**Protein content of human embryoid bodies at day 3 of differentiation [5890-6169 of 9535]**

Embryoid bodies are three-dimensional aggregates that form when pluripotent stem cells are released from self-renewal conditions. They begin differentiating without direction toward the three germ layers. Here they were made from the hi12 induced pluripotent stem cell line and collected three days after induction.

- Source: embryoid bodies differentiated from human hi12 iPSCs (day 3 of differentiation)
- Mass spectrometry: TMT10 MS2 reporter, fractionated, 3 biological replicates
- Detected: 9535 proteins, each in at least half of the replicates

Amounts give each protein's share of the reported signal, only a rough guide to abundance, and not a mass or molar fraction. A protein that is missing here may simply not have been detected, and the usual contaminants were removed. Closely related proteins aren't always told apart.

5890. AP-3 complex subunit beta-2 (AP3B2) [26 ppm]
5891. Acylphosphatase-1 (ACYP1) [26 ppm]
5892. E3 ubiquitin-protein ligase RNF13 (RNF13) [26 ppm]
5893. Sodium/hydrogen exchanger (SLC9A6) [26 ppm]
5894. N-acetyltransferase ESCO1 (ESCO1) [26 ppm]
5895. Patatin-like phospholipase domain-containing protein 4 (PNPLA4) [26 ppm]
5896. Protein adenylyltransferase SelO, mitochondrial (SELENOO) [26 ppm]
5897. Telomerase Cajal body protein 1 (WRAP53) [26 ppm]
5898. TATA box-binding protein-associated factor RNA polymerase I subunit C (TAF1C) [26 ppm]
5899. Bis(monoacylglycero)phosphate synthase CLN5 (CLN5) [26 ppm]
5900. Echinoderm microtubule-associated protein-like 3 (EML3) [26 ppm]
5901. Nectin-3 (NECTIN3) [26 ppm]
5902. Osteoclast-stimulating factor 1 (OSTF1) [26 ppm]
5903. Histone-lysine N-methyltransferase, H3 lysine-79 specific (DOT1L) [26 ppm]
5904. Myocardin-related transcription factor B (MRTFB) [26 ppm]
5905. TNF receptor-associated factor 5 (TRAF5) [26 ppm]
5906. tRNA pseudouridine synthase-like 1 (PUSL1) [26 ppm]
5907. Extracellular sulfatase Sulf-2 (SULF2) [26 ppm]
5908. Thioredoxin, mitochondrial (TXN2) [26 ppm]
5909. E3 ubiquitin-protein ligase CBL-B (CBLB) [26 ppm]
5910. Stromal cell-derived factor 2-like protein 1 (SDF2L1) [26 ppm]
5911. Zinc finger protein 460 (ZNF460) [26 ppm]
5912. Small ribosomal subunit protein mS33 (MRPS33) [26 ppm]
5913. Probable E3 ubiquitin-protein ligase TRIML2 (TRIML2) [26 ppm]
5914. Receptor-type tyrosine-protein phosphatase delta (PTPRD) [26 ppm]
5915. High affinity cationic amino acid transporter 1 (SLC7A1) [26 ppm]
5916. 6-pyruvoyl tetrahydrobiopterin synthase (PTS) [26 ppm]
5917. DNA helicase MCM8 (MCM8) [26 ppm]
5918. Plexin domain-containing protein 2 (PLXDC2) [26 ppm]
5919. Type-1 angiotensin II receptor-associated protein (AGTRAP) [26 ppm]
5920. Neurabin-2 (PPP1R9B) [26 ppm]
5921. Biogenesis of lysosome-related organelles complex 1 subunit 2 (BLOC1S2) [26 ppm]
5922. RUN and FYVE domain-containing protein 2 (RUFY2) [26 ppm]
5923. A-kinase anchor protein 11 (AKAP11) [26 ppm]
5924. Protein phosphatase 1F (PPM1F) [26 ppm]
5925. GH3 domain-containing protein (GHDC) [26 ppm]
5926. Rab11 family-interacting protein 5 (RAB11FIP5) [26 ppm]
5927. Integrin alpha-1 (ITGA1) [26 ppm]
5928. Suppressor APC domain-containing protein 2 (SAPCD2) [26 ppm]
5929. von Willebrand factor A domain-containing protein 1 (VWA1) [26 ppm]
5930. RNA guanine-N7 methyltransferase activating subunit (RAMAC/RAMACL) [26 ppm]
5931. Protein JTB (JTB) [26 ppm]
5932. Ribonuclease P protein subunit p14 (RPP14) [26 ppm]
5933. N-terminal Xaa-Pro-Lys N-methyltransferase 1 (NTMT1) [26 ppm]
5934. KAT8 regulatory NSL complex subunit 3 (KANSL3) [26 ppm]
5935. ETS-related transcription factor Elf-2 (ELF2) [26 ppm]
5936. Bone marrow stromal antigen 2 (BST2) [26 ppm]
5937. GDP-fucose protein O-fucosyltransferase 4 (FUT11) [26 ppm]
5938. Ribonuclease P protein subunit p25-like protein (RPP25L) [26 ppm]
5939. Nuclear protein AMMECR1 (AMMECR1) [26 ppm]
5940. Serine/threonine-protein kinase LMTK2 (LMTK2) [26 ppm]
5941. Pterin-4-alpha-carbinolamine dehydratase (PCBD1) [26 ppm]
5942. 18S rRNA aminocarboxypropyltransferase (TSR3) [26 ppm]
5943. D-glutamate cyclase, mitochondrial (DGLUCY) [25 ppm]
5944. Intercellular adhesion molecule 1 (ICAM1) [25 ppm]
5945. Protein C-mannosyl-transferase DPY19L3 (DPY19L3) [25 ppm]
5946. UPF0598 protein C8orf82 (C8orf82) [25 ppm]
5947. Small ribosomal subunit protein bS1m (MRPS28) [25 ppm]
5948. Zinc finger protein OZF (ZNF146) [25 ppm]
5949. Intracellular hyaluronan-binding protein 4 (HABP4) [25 ppm]
5950. Akirin-2 (AKIRIN2) [25 ppm]
5951. Voltage-gated monoatomic cation channel TMEM109 (TMEM109) [25 ppm]
5952. Coiled-coil domain-containing protein 14 (CCDC14) [25 ppm]
5953. Alpha-1,6-mannosylglycoprotein 6-beta-N-acetylglucosaminyltransferase A (MGAT5) [25 ppm]
5954. Interferon regulatory factor 2-binding protein 2 (IRF2BP2) [25 ppm]
5955. Metalloproteinase inhibitor 2 (TIMP2) [25 ppm]
5956. Cell cycle checkpoint protein RAD1 (RAD1) [25 ppm]
5957. Sorting nexin-18 (SNX18) [25 ppm]
5958. Catenin alpha-2 (CTNNA2) [25 ppm]
5959. Centromere protein Q (CENPQ) [25 ppm]
5960. Rab11 family-interacting protein 4 (RAB11FIP4) [25 ppm]
5961. Beta-enolase (ENO3) [25 ppm]
5962. NADH dehydrogenase [ubiquinone] 1 alpha subcomplex assembly factor 3 (NDUFAF3) [25 ppm]
5963. Paralemmin-1 (PALM) [25 ppm]
5964. Bifunctional peptidase and arginyl-hydroxylase JMJD5 (KDM8) [25 ppm]
5965. Centrosomal protein CCDC61 (CCDC61) [25 ppm]
5966. Homologous-pairing protein 2 homolog (PSMC3IP) [25 ppm]
5967. Activating signal cointegrator 1 complex subunit 2 (ASCC2) [25 ppm]
5968. Chromodomain-helicase-DNA-binding protein 3 (CHD3) [25 ppm]
5969. Tight junction protein ZO-3 (TJP3) [25 ppm]
5970. Acyl carrier protein, mitochondrial (NDUFAB1) [25 ppm]
5971. Zinc finger protein 600 (ZNF600) [25 ppm]
5972. Mastermind-like protein 1 (MAML1) [25 ppm]
5973. Zinc finger protein 518A (ZNF518A) [25 ppm]
5974. Sorting nexin-29 (SNX29) [25 ppm]
5975. Ras-related protein Rab-30 (RAB30) [25 ppm]
5976. ATP-binding cassette sub-family B member 10, mitochondrial (ABCB10) [25 ppm]
5977. U11/U12 small nuclear ribonucleoprotein 48 kDa protein (SNRNP48) [25 ppm]
5978. ATP-dependent (S)-NAD(P)H-hydrate dehydratase (NAXD) [25 ppm]
5979. THAP domain-containing protein 11 (THAP11) [25 ppm]
5980. Angiogenic factor with G patch and FHA domains 1 (AGGF1) [25 ppm]
5981. E3 ubiquitin-protein ligase MARCHF7 (MARCHF7) [25 ppm]
5982. Guanine nucleotide-binding protein G(I)/G(S)/G(O) subunit gamma-2 (GNG2) [25 ppm]
5983. Tubulin beta-2A chain (TUBB2A) [25 ppm]
5984. Tumor protein p53-inducible protein 11 (TP53I11) [25 ppm]
5985. A-kinase anchor protein 10, mitochondrial (AKAP10) [25 ppm]
5986. Zinc finger and BTB domain-containing protein 9 (ZBTB9) [25 ppm]
5987. Ubiquitin domain-containing protein 2 (UBTD2) [25 ppm]
5988. Twisted gastrulation protein homolog 1 (TWSG1) [25 ppm]
5989. Interferon-induced transmembrane protein 3 (IFITM3) [25 ppm]
5990. Choline dehydrogenase, mitochondrial (CHDH) [25 ppm]
5991. HLA class II histocompatibility antigen, DQ beta 1 chain (HLA-DQB1) [25 ppm]
5992. DDB1- and CUL4-associated factor 15 (DCAF15) [25 ppm]
5993. Fanconi-associated nuclease 1 (FAN1) [25 ppm]
5994. Zinc finger C4H2 domain-containing protein (ZC4H2) [25 ppm]
5995. EKC/KEOPS complex subunit TPRKB (TPRKB) [25 ppm]
5996. E3 ubiquitin-protein ligase RNF168 (RNF168) [25 ppm]
5997. Tubby-related protein 3 (TULP3) [25 ppm]
5998. Transcription factor Dp-2 (TFDP2) [25 ppm]
5999. E3 ubiquitin-protein ligase makorin-1 (MKRN1) [25 ppm]
6000. Sodium- and chloride-dependent taurine transporter (SLC6A6) [25 ppm]
6001. Bifunctional heparan sulfate N-deacetylase/N-sulfotransferase 1 (NDST1) [25 ppm]
6002. Dynein light chain Tctex-type 1 (DYNLT1) [25 ppm]
6003. NARS [25 ppm]
6004. Engulfment and cell motility protein 3 (ELMO3) [25 ppm]
6005. Carnitine O-acetyltransferase (CRAT) [25 ppm]
6006. Ashwin (C2orf49) [25 ppm]
6007. Ferry endosomal RAB5 effector complex subunit 3 (FERRY3) [25 ppm]
6008. Pleiotrophin (PTN) [25 ppm]
6009. Beta-2-microglobulin (B2M) [25 ppm]
6010. E3 ubiquitin-protein ligase E3D (UBE3D) [25 ppm]
6011. Nuclear envelope integral membrane protein 1 (NEMP1) [25 ppm]
6012. Zinc finger protein 430 (ZNF430) [25 ppm]
6013. BH3-interacting domain death agonist (BID) [25 ppm]
6014. Stromal interaction molecule 1 (STIM1) [25 ppm]
6015. Vesicle transport protein SFT2C (SFT2D3) [25 ppm]
6016. Caspase-2 (CASP2) [25 ppm]
6017. Protein Hikeshi (HIKESHI) [24 ppm]
6018. SLAIN motif-containing protein 1 (SLAIN1) [24 ppm]
6019. Seizure 6-like protein 2 (SEZ6L2) [24 ppm]
6020. Mannosyl-oligosaccharide 1,2-alpha-mannosidase IB (MAN1A2) [24 ppm]
6021. Protein ARK2N (ARK2N) [24 ppm]
6022. Mirror-image polydactyly gene 1 protein (MIPOL1) [24 ppm]
6023. Syntaxin-2 (STX2) [24 ppm]
6024. Cyclic AMP-dependent transcription factor ATF-6 alpha (ATF6) [24 ppm]
6025. Transcription factor AP-4 (TFAP4) [24 ppm]
6026. Peptide chain release factor 1, mitochondrial (MTRF1) [24 ppm]
6027. Fidgetin-like protein 1 (FIGNL1) [24 ppm]
6028. Iron-sulfur cluster transfer protein NUBPL (NUBPL) [24 ppm]
6029. Rho GTPase-activating protein 29 (ARHGAP29) [24 ppm]
6030. Ankyrin repeat domain-containing protein SOWAHC (SOWAHC) [24 ppm]
6031. WD repeat-containing protein 13 (WDR13) [24 ppm]
6032. cAMP-regulated phosphoprotein 19 (ARPP19) [24 ppm]
6033. Sodium/hydrogen exchanger 1 (SLC9A1) [24 ppm]
6034. E3 ubiquitin-protein ligase MARCHF6 (MARCHF6) [24 ppm]
6035. Protein THEM6 (THEM6) [24 ppm]
6036. Interferon regulatory factor 6 (IRF6) [24 ppm]
6037. Protein S100-A13 (S100A13) [24 ppm]
6038. Coiled-coil domain-containing protein 174 (CCDC174) [24 ppm]
6039. Intraflagellar transport protein 70A (IFT70A/IFT70B) [24 ppm]
6040. Interleukin-17 receptor D (IL17RD) [24 ppm]
6041. Polyphosphoinositide phosphatase (FIG4) [24 ppm]
6042. Lethal(3)malignant brain tumor-like protein 3 (L3MBTL3) [24 ppm]
6043. Adipose-secreted signaling protein (ADISSP) [24 ppm]
6044. Biotin--protein ligase (HLCS) [24 ppm]
6045. LIM domain-binding protein 1 (LDB1) [24 ppm]
6046. Rho guanine nucleotide exchange factor 19 (ARHGEF19) [24 ppm]
6047. Centromere protein K (CENPK) [24 ppm]
6048. COMM domain-containing protein 8 (COMMD8) [24 ppm]
6049. Lon protease homolog 2, peroxisomal (LONP2) [24 ppm]
6050. Coiled-coil domain-containing protein 85C (CCDC85C) [24 ppm]
6051. Large neutral amino acids transporter small subunit 2 (SLC7A8) [24 ppm]
6052. Acyl-coenzyme A thioesterase MBLAC2 (MBLAC2) [24 ppm]
6053. Peroxynitrite isomerase THAP4 (THAP4) [24 ppm]
6054. Transcription initiation factor IIA subunit 2 (GTF2A2) [24 ppm]
6055. Sodium/potassium-transporting ATPase subunit alpha-2 (ATP1A2) [24 ppm]
6056. Single Ig IL-1-related receptor (SIGIRR) [24 ppm]
6057. Histone H2A type 2-B (H2AC21) [24 ppm]
6058. Forkhead box protein D3 (FOXD3) [24 ppm]
6059. Vesicle transport through interaction with t-SNAREs homolog 1A (VTI1A) [24 ppm]
6060. Carbonic anhydrase 3 (CA3) [24 ppm]
6061. Proto-oncogene Wnt-3 (WNT3) [24 ppm]
6062. Cyclic AMP-responsive element-binding protein 1 (CREB1) [24 ppm]
6063. ATP-dependent DNA helicase PIF1 (PIF1) [24 ppm]
6064. Histone deacetylase 5 (HDAC5) [24 ppm]
6065. UV radiation resistance-associated gene protein (UVRAG) [24 ppm]
6066. Torsin-4A (TOR4A) [24 ppm]
6067. Peptidyl-prolyl cis-trans isomerase FKBP9 (FKBP9) [24 ppm]
6068. Mitogen-activated protein kinase kinase kinase 20 (MAP3K20) [24 ppm]
6069. Atrial natriuretic peptide receptor 2 (NPR2) [24 ppm]
6070. Protein FAM177A1 (FAM177A1) [24 ppm]
6071. Thymosin beta-4 (TMSB4X) [24 ppm]
6072. Golgi SNAP receptor complex member 2 (GOSR2) [24 ppm]
6073. Isochorismatase domain-containing protein 2 (ISOC2) [24 ppm]
6074. E3 ubiquitin-protein ligase RNF10 (RNF10) [24 ppm]
6075. Zinc finger protein 121 (ZNF121) [24 ppm]
6076. Reactive oxygen species modulator 1 (ROMO1) [24 ppm]
6077. Nuclear transcription factor Y subunit beta (NFYB) [24 ppm]
6078. Ephrin type-B receptor 2 (EPHB2) [24 ppm]
6079. FLYWCH family member 2 (FLYWCH2) [24 ppm]
6080. Long-chain fatty acid transport protein 3 (SLC27A3) [24 ppm]
6081. AP-5 complex subunit mu-1 (AP5M1) [24 ppm]
6082. Sepiapterin reductase (SPR) [24 ppm]
6083. Prefoldin subunit 4 (PFDN4) [24 ppm]
6084. 3-oxoacyl-[acyl-carrier-protein] reductase (CBR4) [24 ppm]
6085. dCTP pyrophosphatase 1 (DCTPP1) [24 ppm]
6086. Zinc finger protein ZIC 2 (ZIC2) [24 ppm]
6087. Protein sprouty homolog 4 (SPRY4) [24 ppm]
6088. Receptor expression-enhancing protein 4 (REEP4) [24 ppm]
6089. Proline and serine-rich protein 2 (PROSER2) [24 ppm]
6090. F-box/LRR-repeat protein 19 (FBXL19) [24 ppm]
6091. U5 small nuclear ribonucleoprotein TSSC4 (TSSC4) [24 ppm]
6092. Protein C10 (C12orf57) [24 ppm]
6093. Ran-binding protein 6 (RANBP6) [24 ppm]
6094. Receptor tyrosine-protein kinase erbB-3 (ERBB3) [24 ppm]
6095. Mitogen-activated protein kinase 13 (MAPK13) [24 ppm]
6096. Bcl-2-binding component 3, isoforms 1/2 (BBC3) [24 ppm]
6097. Zinc finger protein 64 (ZFP64) [24 ppm]
6098. Serine/threonine-protein phosphatase PP1-gamma catalytic subunit (PPP1CC) [24 ppm]
6099. Succinate dehydrogenase assembly factor 3, mitochondrial (SDHAF3) [24 ppm]
6100. Pyroglutamyl-peptidase 1 (PGPEP1) [24 ppm]
6101. LYR motif-containing protein 4 (LYRM4) [24 ppm]
6102. Centromere protein S (CENPS) [24 ppm]
6103. Ankyrin repeat domain-containing protein 35 (ANKRD35) [24 ppm]
6104. PDZ domain-containing protein 11 (PDZD11) [24 ppm]
6105. 55 kDa erythrocyte membrane protein (MPP1) [24 ppm]
6106. RAS guanyl-releasing protein 2 (RASGRP2) [24 ppm]
6107. Vascular endothelial growth factor receptor 2 (KDR) [24 ppm]
6108. Zinc finger MYM-type protein 6 (ZMYM6) [24 ppm]
6109. Gametogenetin-binding protein 2 (GGNBP2) [24 ppm]
6110. Mediator of RNA polymerase II transcription subunit 10 (MED10) [24 ppm]
6111. Transforming growth factor beta-1-induced transcript 1 protein (TGFB1I1) [24 ppm]
6112. SUZ RNA-binding domain-containing (SZRD1) [24 ppm]
6113. Integral membrane protein 2B (ITM2B) [24 ppm]
6114. Phospholipid phosphatase 5 (PLPP5) [24 ppm]
6115. Small ribosomal subunit protein uS17m (MRPS17) [24 ppm]
6116. TNFAIP3-interacting protein 1 (TNIP1) [24 ppm]
6117. N-acetylglucosamine-1-phosphotransferase subunit gamma (GNPTG) [23 ppm]
6118. Protein FAM117B (FAM117B) [23 ppm]
6119. Pentatricopeptide repeat-containing protein 2, mitochondrial (PTCD2) [23 ppm]
6120. MRG/MORF4L-binding protein (MRGBP) [23 ppm]
6121. Large ribosomal subunit protein mL63 (MRPL57) [23 ppm]
6122. UV excision repair protein RAD23 homolog A (RAD23A) [23 ppm]
6123. GPN-loop GTPase 1 (GPN1) [23 ppm]
6124. Estradiol 17-beta-dehydrogenase 11 (HSD17B11) [23 ppm]
6125. Neurosecretory protein VGF (VGF) [23 ppm]
6126. Consortin (CNST) [23 ppm]
6127. Protein YIPF3 (YIPF3) [23 ppm]
6128. PDZ and LIM domain protein 2 (PDLIM2) [23 ppm]
6129. Galactosylgalactosylxylosylprotein 3-beta-glucuronosyltransferase 3 (B3GAT3) [23 ppm]
6130. tRNA (adenine(58)-N(1))-methyltransferase catalytic subunit TRMT61A (TRMT61A) [23 ppm]
6131. Casein kinase I isoform delta (CSNK1D) [23 ppm]
6132. Paraneoplastic antigen Ma1 (PNMA1) [23 ppm]
6133. Gasdermin-E (GSDME) [23 ppm]
6134. Myeloid leukemia factor 1 (MLF1) [23 ppm]
6135. Macrophage immunometabolism regulator (MACIR) [23 ppm]
6136. Carbohydrate sulfotransferase 4 (CHST4) [23 ppm]
6137. Syntaxin-8 (STX8) [23 ppm]
6138. Insulin receptor substrate 1 (IRS1) [23 ppm]
6139. A0A1W2PRW1 [23 ppm]
6140. Inositol polyphosphate multikinase (IPMK) [23 ppm]
6141. Golgi-associated plant pathogenesis-related protein 1 (GLIPR2) [23 ppm]
6142. DNA polymerase epsilon subunit 3 (POLE3) [23 ppm]
6143. Protein capicua homolog (CIC) [23 ppm]
6144. Bcl-2-like protein 12 (BCL2L12) [23 ppm]
6145. Large ribosomal subunit protein uL23m (MRPL23) [23 ppm]
6146. Transient receptor potential cation channel subfamily M member 7 (TRPM7) [23 ppm]
6147. Cyclin-dependent kinase 16 (CDK16) [23 ppm]
6148. Transcription factor SOX-3 (SOX3) [23 ppm]
6149. Leucine zipper putative tumor suppressor 3 (LZTS3) [23 ppm]
6150. Protein-associating with the carboxyl-terminal domain of ezrin (SCYL3) [23 ppm]
6151. Actin-binding protein WASF3 (WASF3) [23 ppm]
6152. Nuclear factor of activated T-cells 5 (NFAT5) [23 ppm]
6153. 5'-deoxynucleotidase HDDC2 (HDDC2) [23 ppm]
6154. PRELI domain-containing protein 1, mitochondrial (PRELID1) [23 ppm]
6155. CD151 antigen (CD151) [23 ppm]
6156. Phospholipid transfer protein (PLTP) [23 ppm]
6157. Serum response factor (SRF) [23 ppm]
6158. Endonuclease G, mitochondrial (ENDOG) [23 ppm]
6159. Caspase-8 (CASP8) [23 ppm]
6160. INO80 complex subunit E (INO80E) [23 ppm]
6161. DnaJ homolog subfamily B member 2 (DNAJB2) [23 ppm]
6162. Zinc finger protein with KRAB and SCAN domains 8 (ZKSCAN8) [23 ppm]
6163. Choline/ethanolamine kinase (CHKB) [23 ppm]
6164. Protein CEBPZOS (CEBPZOS) [23 ppm]
6165. Emopamil-binding protein-like (EBPL) [23 ppm]
6166. Leucine-rich alpha-2-glycoprotein (LRG1) [23 ppm]
6167. Serine/threonine-protein kinase Nek7 (NEK7) [23 ppm]
6168. Transmembrane protein 181 (TMEM181) [23 ppm]
6169. Small ribosomal subunit protein uS14m (MRPS14) [23 ppm]